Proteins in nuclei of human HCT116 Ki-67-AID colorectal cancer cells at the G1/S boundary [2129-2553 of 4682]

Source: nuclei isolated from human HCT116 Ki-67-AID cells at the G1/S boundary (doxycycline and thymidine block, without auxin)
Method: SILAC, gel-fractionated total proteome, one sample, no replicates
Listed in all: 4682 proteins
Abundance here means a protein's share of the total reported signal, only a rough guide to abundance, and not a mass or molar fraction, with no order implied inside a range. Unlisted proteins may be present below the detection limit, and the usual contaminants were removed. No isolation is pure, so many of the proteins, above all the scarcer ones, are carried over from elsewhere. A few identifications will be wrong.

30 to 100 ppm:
Gene	Protein name	Annotated in
AARS2	Alanine--tRNA ligase, mitochondrial	mitochondrion
ABCD1	ATP-binding cassette sub-family D member 1	peroxisome and mitochondrion
ACAD10	Acyl-CoA dehydrogenase family member 10	
ACTR8	Actin-related protein 8	nucleus and chromosome
ADAM10	Disintegrin and metalloproteinase domain-containing protein 10	cell membrane and Golgi
AFG2A	ATPase family gene 2 protein homolog A	cytoplasm and mitochondrion
AGL	Glycogen debranching enzyme	cytoplasm
AIMP1	Aminoacyl tRNA synthase complex-interacting multifunctional protein 1	nucleus and cytoplasm
ALDH6A1	Methylmalonate-semialdehyde/malonate-semialdehyde dehydrogenase [acylating], mitochondrial	mitochondrion
ARHGAP17	Rho GTPase-activating protein 17	membrane and cytoplasm
ATP5ME	ATP synthase F(0) complex subunit e, mitochondrial	mitochondrion
ATP6V1H	V-type proton ATPase subunit H	cytoplasmic vesicle and clathrin-coated vesicle membrane
BCKDK	Branched-chain alpha-ketoacid dehydrogenase kinase	mitochondrion
BID	BH3-interacting domain death agonist	cytoplasm and mitochondrion
BRD1	Bromodomain-containing protein 1	nucleus and chromosome
C3orf38	Uncharacterized protein C3orf38	
CALHM2	Calcium homeostasis modulator protein 2	cell membrane
CARD19	Caspase recruitment domain-containing protein 19	nucleus and endoplasmic reticulum
CBX1	Chromobox protein homolog 1	nucleus
CBX8	Chromobox protein homolog 8	nucleus
CCDC137	Coiled-coil domain-containing protein 137	chromosome
CCNB1	G2/mitotic-specific cyclin-B1	cytoplasm and nucleus
CDC16	Cell division cycle protein 16 homolog	cytoplasm and cytoskeleton
CDC37	Hsp90 co-chaperone Cdc37	cytoplasm
CHAF1A	Chromatin assembly factor 1 subunit A	nucleus
CLASP1	CLIP-associating protein 1	cytoplasm and cytoskeleton
CLOCK	Circadian locomoter output cycles protein kaput	nucleus and cytoplasm
CLPP	ATP-dependent Clp protease proteolytic subunit, mitochondrial	mitochondrion
CLUH	Clustered mitochondria protein homolog	cytoplasm and cytoplasmic granule
CNN3	Calponin-3	
CNNM3	Metal transporter CNNM3	cell membrane
COASY	Bifunctional coenzyme A synthase	cytoplasm and mitochondrion
COG2	Conserved oligomeric Golgi complex subunit 2	Golgi
COPS8	COP9 signalosome complex subunit 8	cytoplasm and nucleus
COQ5	2-methoxy-6-polyprenyl-1,4-benzoquinol methylase, mitochondrial	mitochondrion
COX6B1	Cytochrome c oxidase subunit 6B1	mitochondrion
CREBBP	CREB-binding protein	cytoplasm and nucleus
CRNKL1	Crooked neck-like protein 1	nucleus
CSNK2B	Casein kinase II subunit beta	nucleus
CTCF	Transcriptional repressor CTCF	nucleus and nucleoplasm
CTDSPL2	CTD small phosphatase-like protein 2	
CUTA	Protein CutA	
CYP51A1	Lanosterol 14-alpha demethylase	endoplasmic reticulum and microsome membrane
DDX23	Probable ATP-dependent RNA helicase DDX23	nucleus and chromosome
DHTKD1	2-oxoadipate dehydrogenase complex component E1	mitochondrion
DHX36	ATP-dependent DNA/RNA helicase DHX36	nucleus and cytoplasm
DHX38	Pre-mRNA-splicing factor ATP-dependent RNA helicase PRP16	nucleus
DLG3	Disks large homolog 3	
DNMBP	Dynamin-binding protein	cytoplasm and Golgi
DYNC1I2	Cytoplasmic dynein 1 intermediate chain 2	cytoplasm and cytoskeleton
EIF2S2	Eukaryotic translation initiation factor 2 subunit 2	cytoplasm and cytosol
ELMOD2	ELMO domain-containing protein 2	
EPB41	Protein 4.1	cytoplasm and cytoskeleton
EPB41L1	Band 4.1-like protein 1	cytoplasm and cytoskeleton
ERAP1	Endoplasmic reticulum aminopeptidase 1	endoplasmic reticulum
ERC1	ELKS/Rab6-interacting/CAST family member 1	cytoplasm and cytoskeleton
ERCC6L	DNA excision repair protein ERCC-6-like	chromosome and centromere
ERH	Enhancer of rudimentary homolog	nucleus
EXOC3	Exocyst complex component 3	cytoplasm and perinuclear region
EZH2	Histone-lysine N-methyltransferase EZH2	nucleus
FARS2	Phenylalanine--tRNA ligase, mitochondrial	mitochondrion
FRG1	Protein FRG1	nucleus and cajal body
GNPNAT1	Glucosamine 6-phosphate N-acetyltransferase	Golgi and endosome membrane
GOLPH3	Golgi phosphoprotein 3	Golgi and mitochondrion
GPR89A/GPR89B	Golgi pH regulator A	Golgi
GSTZ1	Maleylacetoacetate isomerase	cytoplasm
GTF2H1	General transcription factor IIH subunit 1	nucleus
GTPBP3	5-taurinomethyluridine-[tRNA] synthase subunit GTPB3, mitochondrial	mitochondrion and cytoplasm
GUK1	Guanylate kinase	photoreceptor inner segment and cytoplasm
HAGH	Hydroxyacylglutathione hydrolase, mitochondrial	mitochondrion and cytoplasm
HARS1	Histidine--tRNA ligase, cytoplasmic	cytoplasm
HAT1	Histone acetyltransferase type B catalytic subunit	nucleus and mitochondrion
HCCS	Holocytochrome c-type synthase	mitochondrion and membrane
HS2ST1	Heparan sulfate 2-O-sulfotransferase 1	Golgi
INTS7	Integrator complex subunit 7	nucleus and chromosome
KDSR	3-ketodihydrosphingosine reductase	endoplasmic reticulum
LAMB3	Laminin subunit beta-3	secreted and extracellular space
LPCAT4	Lysophospholipid acyltransferase LPCAT4	endoplasmic reticulum
LYPLA2	Acyl-protein thioesterase 2	cytoplasm
MAN2B1	Lysosomal alpha-mannosidase	lysosome
MANF	Mesencephalic astrocyte-derived neurotrophic factor	secreted and endoplasmic reticulum
MAP4	Microtubule-associated protein 4	cytoplasm and cytoskeleton
MAPRE1	Microtubule-associated protein RP/EB family member 1	cytoplasm and cytoskeleton
MED6	Mediator of RNA polymerase II transcription subunit 6	nucleus
MGST1	Microsomal glutathione S-transferase 1	endoplasmic reticulum and mitochondrion
MIA3	Transport and Golgi organization protein 1 homolog	endoplasmic reticulum
MINPP1	Multiple inositol polyphosphate phosphatase 1	endoplasmic reticulum and secreted
MPRIP	Myosin phosphatase Rho-interacting protein	cytoplasm and cytoskeleton
MRPL27	Large ribosomal subunit protein bL27m	mitochondrion
MRPS25	Small ribosomal subunit protein mS25	mitochondrion
MRPS26	Small ribosomal subunit protein mS26	mitochondrion
MTM1	Myotubularin	cytoplasm and cell membrane
NAA50	N-alpha-acetyltransferase 50	cytoplasm and nucleus
NDUFV3	NADH dehydrogenase [ubiquinone] flavoprotein 3, mitochondrial	mitochondrion
NIT2	Omega-amidase NIT2	cytoplasm
NOL7	U3 small nucleolar RNA-associated protein NOL7	nucleus and nucleolus
NOM1	Nucleolar MIF4G domain-containing protein 1	nucleus and nucleolus
NSFL1C	NSFL1 cofactor p47	nucleus and Golgi
NUP153	Nuclear pore complex protein Nup153	nucleus and nuclear pore complex
ODR4	Protein odr-4 homolog	membrane
PACSIN2	Protein kinase C and casein kinase substrate in neurons protein 2	cytoplasm and cytoskeleton
PARS2	Probable proline--tRNA ligase, mitochondrial	mitochondrion
PCCA	Propionyl-CoA carboxylase alpha chain, mitochondrial	mitochondrion
PCNX3	Pecanex-like protein 3	membrane
PLXNA1	Plexin-A1	cell membrane
PPIH	Peptidyl-prolyl cis-trans isomerase H	nucleus and cytoplasm
PPP1R10	Serine/threonine-protein phosphatase 1 regulatory subunit 10	nucleus and chromosome
PPP6R2	Serine/threonine-protein phosphatase 6 regulatory subunit 2	cytoplasm
PTCD1	Pentatricopeptide repeat-containing protein 1, mitochondrial	mitochondrion
PTGES3	Prostaglandin E synthase 3	cytoplasm
PTPN11	Tyrosine-protein phosphatase non-receptor type 11	cytoplasm and nucleus
PYGL	Glycogen phosphorylase, liver form	cytoplasm and cytosol
QTRT2	Queuine tRNA-ribosyltransferase accessory subunit 2	cytoplasm and mitochondrion
REEP5	Receptor expression-enhancing protein 5	endoplasmic reticulum and sarcoplasmic reticulum membrane
REXO2	Oligoribonuclease, mitochondrial	mitochondrion and cytoplasm
RFX1	MHC class II regulatory factor RFX1	nucleus
RPS19BP1	Active regulator of SIRT1	nucleus and nucleolus
SCAMP2	Secretory carrier-associated membrane protein 2	Golgi and recycling endosome membrane
SCO2	Protein SCO2 homolog, mitochondrial	mitochondrion
SDHC	Succinate dehydrogenase cytochrome b560 subunit, mitochondrial	mitochondrion
SEC23IP	SEC23-interacting protein	cytoplasmic vesicle and copii-coated vesicle membrane
SERPINB9	Serpin B9	cytoplasm
SETD3	Actin-histidine N-methyltransferase	cytoplasm and nucleus
SH3BGRL3	SH3 domain-binding glutamic acid-rich-like protein 3	cytoplasm and cytosol
SH3BP1/BARGIN	SH3 domain-binding protein 1	cell projection and cell junction
SLC12A6	Solute carrier family 12 member 6	cell membrane and basolateral cell membrane
SMC2	Structural maintenance of chromosomes protein 2	nucleus and cytoplasm
SMC4	Structural maintenance of chromosomes protein 4	nucleus and cytoplasm
SNAPIN	SNARE-associated protein Snapin	membrane and cytoplasm
SNX18	Sorting nexin-18	endomembrane system and endosome membrane
SORL1	Sortilin-related receptor	Golgi and endosome membrane
SPCS3	Signal peptidase complex subunit 3	endoplasmic reticulum
SPG7	Mitochondrial inner membrane m-AAA protease component paraplegin	mitochondrion
SSB	Lupus La protein	nucleus
ST13/ST13P5/ST13P4	Hsc70-interacting protein	cytoplasm
STIM1	Stromal interaction molecule 1	cell membrane and endoplasmic reticulum
STING1	Stimulator of interferon genes protein	endoplasmic reticulum and cytoplasm
STXBP1	Syntaxin-binding protein 1	cytoplasm and cytosol
TAF15	TATA-binding protein-associated factor 2N	nucleus and cytoplasm
TAF6	Transcription initiation factor TFIID subunit 6	nucleus
THOC1	THO complex subunit 1	nucleus and nucleoplasm
THOC5	THO complex subunit 5	nucleus and cytoplasm
TLK2	Serine/threonine-protein kinase tousled-like 2	nucleus and nucleoplasm
TMED3	Transmembrane emp24 domain-containing protein 3	endoplasmic reticulum and Golgi
TMEM70	Transmembrane protein 70, mitochondrial	mitochondrion
TNPO1	Transportin-1	cytoplasm and nucleus
TPM4	Tropomyosin alpha-4 chain	cytoplasm and cytoskeleton
TRIM26	Tripartite motif-containing protein 26	cytoplasm and nucleus
TRIP11	Thyroid receptor-interacting protein 11	Golgi and cytoplasm
TTLL12	Tubulin--tyrosine ligase-like protein 12	cytoplasm and midbody
TTN	Titin	cytoplasm and nucleus
UBE2D1/UBE2D4	Ubiquitin-conjugating enzyme E2 D1	cytoplasm
ULBP2	UL16-binding protein 2	cell membrane and endoplasmic reticulum
UMPS	Uridine 5'-monophosphate synthase	
USP3	Ubiquitin carboxyl-terminal hydrolase 3	nucleus and cytoplasm
VAPB	Vesicle-associated membrane protein-associated protein B/C	endoplasmic reticulum
VEZF1	Vascular endothelial zinc finger 1	nucleus
VMA22	Vacuolar ATPase assembly protein VMA22	endosome and lysosome
WARS2	Tryptophan--tRNA ligase, mitochondrial	mitochondrion
WASHC4	WASH complex subunit 4	early endosome
WASHC5	WASH complex subunit 5	cytoplasm and cytosol
XPO5	Exportin-5	nucleus and cytoplasm
ZC3HAV1	Zinc finger CCCH-type antiviral protein 1	cytoplasm and nucleus
ZDHHC13	Palmitoyltransferase ZDHHC13	Golgi and cytoplasmic vesicle membrane
ZNF185	Zinc finger protein 185	cytoplasm and cytoskeleton
ZNF451	E3 SUMO-protein ligase ZNF451	nucleus and pml body
ZYX	Zyxin	cytoplasm and cytoskeleton

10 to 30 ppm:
Gene	Name	Annotated in
ABCB8	Mitochondrial potassium channel ATP-binding subunit	mitochondrion
ABHD17B	Alpha/beta hydrolase domain-containing protein 17B	cell membrane and recycling endosome membrane
ABRACL	Costars family protein ABRACL	
ACP2	Lysosomal acid phosphatase	lysosome
ACSF2	Medium-chain acyl-CoA ligase ACSF2, mitochondrial	mitochondrion
ADAM9	Disintegrin and metalloproteinase domain-containing protein 9	cell membrane and secreted
ADD1	Alpha-adducin	cytoplasm and cytoskeleton
AFF4	AF4/FMR2 family member 4	nucleus and chromosome
AGPAT4	1-acyl-sn-glycerol-3-phosphate acyltransferase delta	endoplasmic reticulum
ALG12	Dol-P-Man:Man(7)GlcNAc(2)-PP-Dol alpha-1,6-mannosyltransferase	endoplasmic reticulum
ANO6	Anoctamin-6	cell membrane
AP3B1	AP-3 complex subunit beta-1	cytoplasmic vesicle and clathrin-coated vesicle membrane
ARF5	ADP-ribosylation factor 5	Golgi and cytoplasm
ARID2	AT-rich interactive domain-containing protein 2	nucleus
ARPC1A	Actin-related protein 2/3 complex subunit 1A	cytoplasm and cytoskeleton
ATP11A	Phospholipid-transporting ATPase IH	cell membrane and early endosome
ATP2C1	Calcium-transporting ATPase type 2C member 1	Golgi
ATP6V1C1	V-type proton ATPase subunit C 1	cytoplasmic vesicle and secretory vesicle
ATRX	Transcriptional regulator ATRX	nucleus and chromosome
BCKDHB	2-oxoisovalerate dehydrogenase subunit beta, mitochondrial	mitochondrion
BUD31	Protein BUD31 homolog	nucleus
CADM4	Cell adhesion molecule 4	membrane
CAPRIN1	Caprin-1	cytoplasm and cytoplasmic ribonucleoprotein granule
CBR4	3-oxoacyl-[acyl-carrier-protein] reductase	mitochondrion
CCDC50	Coiled-coil domain-containing protein 50	cytoplasm
CCNL1	Cyclin-L1	nucleus and nucleoplasm
CD276	CD276 antigen	membrane
CD2BP2	CD2 antigen cytoplasmic tail-binding protein 2	cytoplasm and nucleus
CD47	Leukocyte surface antigen CD47	cell membrane
CDK5RAP1	Mitochondrial tRNA methylthiotransferase CDK5RAP1	mitochondrion
CDKN2AIPNL	CDKN2AIP N-terminal-like protein	
CEMIP2	Cell surface hyaluronidase CEMIP2	cell membrane
CHD8	Chromodomain-helicase-DNA-binding protein 8	nucleus
CHID1	Chitinase domain-containing protein 1	secreted and lysosome
CIAO2B	Cytosolic iron-sulfur assembly component 2B	nucleus and cytoplasm
CMSS1	Protein CMSS1	
CMTM6	CKLF-like MARVEL transmembrane domain-containing protein 6	cell membrane and early endosome membrane
COMTD1	Catechol O-methyltransferase domain-containing protein 1	membrane
COPZ1	Coatomer subunit zeta-1	cytoplasm and Golgi
COQ8B	Atypical kinase COQ8B, mitochondrial	mitochondrion and cytoplasm
COX11	Cytochrome c oxidase assembly protein COX11, mitochondrial	mitochondrion
COX5A	Cytochrome c oxidase subunit 5A, mitochondrial	mitochondrion
COX7A2	Cytochrome c oxidase subunit 7A2, mitochondrial	mitochondrion
CPNE2	Copine-2	cytoplasm and nucleus
CPS1	Carbamoyl-phosphate synthase [ammonia], mitochondrial	mitochondrion and nucleus
CTSZ	Cathepsin Z	lysosome
CUTC	Copper homeostasis protein cutC homolog	cytoplasm and nucleus
CYFIP2	Cytoplasmic FMR1-interacting protein 2	cytoplasm and nucleus
DCAKD	Dephospho-CoA kinase domain-containing protein	
DCTN1	Dynactin subunit 1	cytoplasm and cytoskeleton
DCTN4	Dynactin subunit 4	cytoplasm and cytoskeleton
DCUN1D5	DCN1-like protein 5	nucleus and cytoplasm
DDX41	Probable ATP-dependent RNA helicase DDX41	nucleus and cytoplasm
DHRS3	Short-chain dehydrogenase/reductase 3	membrane
DHX8	ATP-dependent RNA helicase DHX8	nucleus
DMAP1	DNA methyltransferase 1-associated protein 1	nucleus and cytoplasm
DNPEP	Aspartyl aminopeptidase	cytoplasm
DOP1B	Protein DOP1B	early endosome membrane and Golgi
DTNB	Dystrobrevin beta	cytoplasm and postsynaptic density
DTYMK	Thymidylate kinase	
DYNC1LI1	Cytoplasmic dynein 1 light intermediate chain 1	cytoplasm and chromosome
DYNC1LI2	Cytoplasmic dynein 1 light intermediate chain 2	cytoplasm and cytoskeleton
DYNLRB1	Dynein light chain roadblock-type 1	cytoplasm and cytoskeleton
ECSIT	Evolutionarily conserved signaling intermediate in Toll pathway, mitochondrial	cytoplasm and nucleus
EED	Polycomb protein EED	nucleus and chromosome
EFHD2	EF-hand domain-containing protein D2	membrane raft
EFR3A	Protein EFR3 homolog A	cell membrane and cytoplasm
EIF3K	Eukaryotic translation initiation factor 3 subunit K	nucleus and cytoplasm
EIF4A2	Eukaryotic initiation factor 4A-II	
EIF4E	Eukaryotic translation initiation factor 4E	cytoplasm and p-body
EIF5B	Eukaryotic translation initiation factor 5B	cytoplasm
EMC3	ER membrane protein complex subunit 3	endoplasmic reticulum
EMC7	Endoplasmic reticulum membrane protein complex subunit 7	endoplasmic reticulum
EPHB2	Ephrin type-B receptor 2	cell membrane and cell projection
ESRRA	Steroid hormone receptor ERR1	nucleus and cytoplasm
ETFDH	Electron transfer flavoprotein-ubiquinone oxidoreductase, mitochondrial	mitochondrion
EXD2	Exonuclease 3'-5' domain-containing protein 2	mitochondrion and nucleus
EXOC7	Exocyst complex component 7	cytoplasm and cytosol
EXOSC8	Exosome complex component RRP43	cytoplasm and nucleus
FAHD1	Oxaloacetate tautomerase FAHD1, mitochondrial	mitochondrion and cytoplasm
FAM210A	Protein FAM210A	membrane and mitochondrion
FAR1	Fatty acyl-CoA reductase 1	peroxisome
FBXO38	F-box only protein 38	cytoplasm and cytosol
FCF1	rRNA-processing protein FCF1 homolog	nucleus and nucleolus
FIBP	Acidic fibroblast growth factor intracellular-binding protein	nucleus and endomembrane system
GATAD2B	Transcriptional repressor p66-beta	nucleus and chromosome
GLO1	Lactoylglutathione lyase	
GOLM2	Protein GOLM2	membrane
GPS1	COP9 signalosome complex subunit 1	cytoplasm and nucleus
GRB2	Growth factor receptor-bound protein 2	nucleus and cytoplasm
GSN	Gelsolin	cytoplasm and cytoskeleton
GTPBP10	GTP-binding protein 10	nucleus and nucleolus
H6PD	GDH/6PGL endoplasmic bifunctional protein	endoplasmic reticulum
HELZ2	3'-5' exoribonuclease HELZ2	cytoplasm
HGS	Hepatocyte growth factor-regulated tyrosine kinase substrate	cytoplasm and early endosome membrane
HPF1	Histone PARylation factor 1	chromosome and nucleus
IBA57	Iron-sulfur cluster assembly factor IBA57, mitochondrial	mitochondrion
IFI30	Gamma-interferon-inducible lysosomal thiol reductase	secreted and lysosome
IFI35	Interferon-induced 35 kDa protein	cytoplasm and nucleus
IKBIP	Inhibitor of nuclear factor kappa-B kinase-interacting protein	endoplasmic reticulum
INTS13	Integrator complex subunit 13	nucleus and cytoplasm
ISYNA1	Inositol-3-phosphate synthase 1	cytoplasm
KAT7	Histone acetyltransferase KAT7	nucleus and chromosome
KCNN4	Intermediate conductance calcium-activated potassium channel protein 4	cell membrane and cell projection
KIAA1671	Uncharacterized protein KIAA1671	
KLC1	Kinesin light chain 1	cell projection and growth cone
KLC2	Kinesin light chain 2	cytoplasm and cytoskeleton
KRAS	GTPase KRas	cell membrane and endomembrane system
LACTB	Serine beta-lactamase-like protein LACTB, mitochondrial	mitochondrion
LAMC2	Laminin subunit gamma-2	secreted and extracellular space
LARS1	Leucine--tRNA ligase, cytoplasmic	cytoplasm
LARS2	Leucine--tRNA ligase, mitochondrial	mitochondrion
LCLAT1	Lysocardiolipin acyltransferase 1	endoplasmic reticulum
LCN2	Neutrophil gelatinase-associated lipocalin	secreted and cytoplasmic granule lumen
LIMS1	LIM and senescent cell antigen-like-containing domain protein 1	cell junction and focal adhesion
LLPH	Protein LLP homolog	nucleus and nucleolus
LNPEP	Leucyl-cystinyl aminopeptidase	cell membrane and secreted
LPCAT2	Lysophosphatidylcholine acyltransferase 2	endoplasmic reticulum and Golgi
LRRC41	Leucine-rich repeat-containing protein 41	
LUC7L	Putative RNA-binding protein Luc7-like 1	
LYPLAL1	Lysophospholipase-like protein 1	cytoplasm and cytosol
MANBA	Beta-mannosidase	lysosome
MAT2A	S-adenosylmethionine synthase isoform type-2	
MECR	Enoyl-[acyl-carrier-protein] reductase, mitochondrial	mitochondrion and cytoplasm
MED20	Mediator of RNA polymerase II transcription subunit 20	nucleus
MFN2	Mitofusin-2	mitochondrion
MGME1	Mitochondrial genome maintenance exonuclease 1	mitochondrion
MITD1	MIT domain-containing protein 1	late endosome membrane and midbody
MMUT	Methylmalonyl-CoA mutase, mitochondrial	mitochondrion and cytoplasm
MORF4L1	Mortality factor 4-like protein 1	nucleus
MPP2	MAGUK p55 subfamily member 2	cytoplasm and cytoskeleton
MRE11	Double-strand break repair protein MRE11	nucleus and chromosome
MRGBP	MRG/MORF4L-binding protein	nucleus
MROH1	Maestro heat-like repeat-containing protein family member 1	lysosome
MRPL16	Large ribosomal subunit protein uL16m	mitochondrion
MRPL34	Large ribosomal subunit protein bL34m	mitochondrion
MRPS18A	Large ribosomal subunit protein mL66	mitochondrion
MT-CYB	Cytochrome b	mitochondrion
MTFP1	Mitochondrial fission process protein 1	mitochondrion
MYO5B	Unconventional myosin-Vb	cytoplasm
NCAPG	Condensin complex subunit 3	nucleus and cytoplasm
NDRG1	Protein NDRG1	cytoplasm and cytosol
NDUFA5	NADH dehydrogenase [ubiquinone] 1 alpha subcomplex subunit 5	mitochondrion
NDUFB7	NADH dehydrogenase [ubiquinone] 1 beta subcomplex subunit 7	mitochondrion
NEDD8	Ubiquitin-like protein NEDD8	nucleus
NHERF2	Na(+)/H(+) exchange regulatory cofactor NHE-RF2	endomembrane system and nucleus
NIF3L1	NIF3-like protein 1	cytoplasm and nucleus
NIPSNAP3A	Protein NipSnap homolog 3A	cytoplasm and cytosol
NOSIP	Nitric oxide synthase-interacting protein	cytoplasm and nucleus
NSUN4	5-cytosine rRNA methyltransferase NSUN4	mitochondrion
NUCB2	Nucleobindin-2	Golgi and membrane
NUDC	Nuclear migration protein nudC	cytoplasm and cytoskeleton
ORC1	Origin recognition complex subunit 1	nucleus
OS9	Protein OS-9	endoplasmic reticulum
PABPC4	Polyadenylate-binding protein 4	cytoplasm
PACSIN3	Protein kinase C and casein kinase substrate in neurons protein 3	cytoplasm and cell membrane
PAK1IP1	p21-activated protein kinase-interacting protein 1	nucleus and nucleolus
PAK4	Serine/threonine-protein kinase PAK 4	cytoplasm
PALM2AKAP2	PALM2-AKAP2 fusion protein	apical cell membrane
PAPSS1	Bifunctional 3'-phosphoadenosine 5'-phosphosulfate synthase 1	
PFKL	ATP-dependent 6-phosphofructokinase, liver type	cytoplasm
PIGU	GPI-anchor transamidase component PIGU	endoplasmic reticulum
PKN2	Serine/threonine-protein kinase N2	cytoplasm and nucleus
PLBD2	Putative phospholipase B-like 2	lysosome
PLD2	Phospholipase D2	cell membrane
PLP2	Proteolipid protein 2	membrane
POGLUT1	Protein O-glucosyltransferase 1	endoplasmic reticulum
POLG	DNA polymerase subunit gamma-1	mitochondrion
POLR1E	DNA-directed RNA polymerase I subunit RPA49	nucleus and nucleolus
POP5	Ribonuclease P/MRP protein subunit POP5	nucleus and nucleolus
PPA1	Inorganic pyrophosphatase	cytoplasm
PPFIBP1	Liprin-beta-1	cytoplasm and cell cortex
PPP1R12A	Protein phosphatase 1 regulatory subunit 12A	cytoplasm and cytoskeleton
PPP1R18	Phostensin	cytoplasm and cytoskeleton
PPP1R7	Protein phosphatase 1 regulatory subunit 7	nucleus
PSMB7	Proteasome subunit beta type-7	cytoplasm and nucleus
PSMD5	26S proteasome non-ATPase regulatory subunit 5	
PTPN2	Tyrosine-protein phosphatase non-receptor type 2	endoplasmic reticulum and nucleus
PTPRA	Receptor-type tyrosine-protein phosphatase alpha	cell membrane and cell junction
PVR	Poliovirus receptor	cell membrane and secreted
RAD50	DNA repair protein RAD50	nucleus and chromosome
RALGAPB	Ral GTPase-activating protein subunit beta	
RANBP1	Ran-specific GTPase-activating protein	
RBM34	RNA-binding protein 34	nucleus and nucleolus
RBPJ	Recombining binding protein suppressor of hairless	nucleus and cytoplasm
RER1	Protein RER1	Golgi
RFC3	Replication factor C subunit 3	nucleus
RFT1	Man(5)GlcNAc(2)-PP-dolichol translocation protein RFT1	endoplasmic reticulum
RFX3/RFX2	Transcription factor RFX3	nucleus
RIF1	Telomere-associated protein RIF1	nucleus and chromosome
RMND1	Required for meiotic nuclear division protein 1 homolog	mitochondrion
RNF139	E3 ubiquitin-protein ligase RNF139	endoplasmic reticulum
RNGTT	mRNA-capping enzyme	nucleus
RPL35A	Large ribosomal subunit protein eL33	cytoplasm
RPRD2	Regulation of nuclear pre-mRNA domain-containing protein 2	
RPS27/RPS27L	Small ribosomal subunit protein eS27	cytoplasm and nucleus
RRP8	Ribosomal RNA-processing protein 8	nucleus and nucleolus
SCP2	Sterol carrier protein 2	peroxisome and cytoplasm
SDAD1	Protein SDA1 homolog	nucleus and nucleolus
SEC61G	Protein transport protein Sec61 subunit gamma	endoplasmic reticulum
SELENOT	Thioredoxin reductase-like selenoprotein T	endoplasmic reticulum
SERPINB6	Serpin B6	cytoplasm
SGSH	N-sulphoglucosamine sulphohydrolase	lysosome
SGTA	Small glutamine-rich tetratricopeptide repeat-containing protein alpha	cytoplasm and nucleus
SKIC8	Superkiller complex protein 8	nucleus and cytoplasm
SLC15A4	Solute carrier family 15 member 4	lysosome and endosome membrane
SLC1A4	Neutral amino acid transporter A	membrane and melanosome
SLC35E1	Solute carrier family 35 member E1	membrane
SLC44A2	Choline transporter-like protein 2	cell membrane and mitochondrion
SLC4A2	Anion exchange protein 2	apical cell membrane and basolateral cell membrane
SMAD4	Mothers against decapentaplegic homolog 4	cytoplasm and nucleus
SNRPF	Small nuclear ribonucleoprotein F	cytoplasm and cytosol
SNX6	Sorting nexin-6	early endosome and early endosome membrane
SPECC1L	Cytospin-A	cytoplasm and cytoskeleton
SREK1	Splicing regulatory glutamine/lysine-rich protein 1	nucleus
STRAP	Serine-threonine kinase receptor-associated protein	cytoplasm and nucleus
STX4	Syntaxin-4	cell membrane and cell projection
SUMO2/SUMO4/SUMO3	Small ubiquitin-related modifier 2	nucleus and pml body
TAF1	Transcription initiation factor TFIID subunit 1	nucleus
TAF4	Transcription initiation factor TFIID subunit 4	nucleus
TAF9	Transcription initiation factor TFIID subunit 9	nucleus
TAOK2	Serine/threonine-protein kinase TAO2	cytoplasmic vesicle membrane and cytoplasm
TASOR2	Protein TASOR 2	
TBL1XR1/TBL1X	F-box-like/WD repeat-containing protein TBL1XR1	nucleus
TDRKH	Tudor and KH domain-containing protein	cytoplasm and mitochondrion
TEAD1	Transcriptional enhancer factor TEF-1	nucleus
TERF2IP	Telomeric repeat-binding factor 2-interacting protein 1	nucleus and cytoplasm
TIA1	Cytotoxic granule associated RNA binding protein TIA1	nucleus and cytoplasm
TIMM13	Mitochondrial import inner membrane translocase subunit Tim13	mitochondrion
TIMM23/TIMM23B	Mitochondrial import inner membrane translocase subunit Tim23	mitochondrion
TM7SF2	Delta(14)-sterol reductase TM7SF2	microsome membrane and endoplasmic reticulum
TMEM165	Putative divalent cation/proton antiporter TMEM165	Golgi
TMEM209	Transmembrane protein 209	membrane and nucleus
TMEM41B	Transmembrane protein 41B	endoplasmic reticulum and endomembrane system
TNKS1BP1	182 kDa tankyrase-1-binding protein	nucleus and cytoplasm
TOLLIP	Toll-interacting protein	cytoplasm and endosome
TOR2A	Torsin-2A	endoplasmic reticulum
TRABD	TraB domain-containing protein	
TREX1	Three-prime repair exonuclease 1	nucleus and cytoplasm
TRIM4	E3 ubiquitin-protein ligase TRIM4	cytoplasm
TRMU	Mitochondrial tRNA-specific 2-thiouridylase 1	mitochondrion
TSNAX	Translin-associated protein X	cytoplasm and perinuclear region
TUT7	Terminal uridylyltransferase 7	cytoplasm
UBAC2	Ubiquitin-associated domain-containing protein 2	endoplasmic reticulum
UBXN4	UBX domain-containing protein 4	endoplasmic reticulum and nucleus
USP14	Ubiquitin carboxyl-terminal hydrolase 14	cytoplasm and cell membrane
VAC14	Protein VAC14 homolog	endosome membrane and microsome membrane
VAMP7	Vesicle-associated membrane protein 7	cytoplasmic vesicle and secretory vesicle membrane
VPS13D	Intermembrane lipid transfer protein VPS13D	
VPS25	Vacuolar protein-sorting-associated protein 25	cytoplasm and endosome membrane
VPS41	Vacuolar protein sorting-associated protein 41 homolog	endosome membrane and late endosome membrane
VTI1B	Vesicle transport through interaction with t-SNAREs homolog 1B	early endosome membrane and late endosome membrane
WDR11	WD repeat-containing protein 11	cytoplasm and cytoskeleton
WDR12	Ribosome biogenesis protein WDR12	nucleus and nucleolus
WDR18	WD repeat-containing protein 18	nucleus and nucleolus
YBX1	Y-box-binding protein 1	cytoplasm and nucleus
ZDHHC17	Palmitoyltransferase ZDHHC17	Golgi and cytoplasmic vesicle membrane
ZMYM3	Zinc finger MYM-type protein 3	nucleus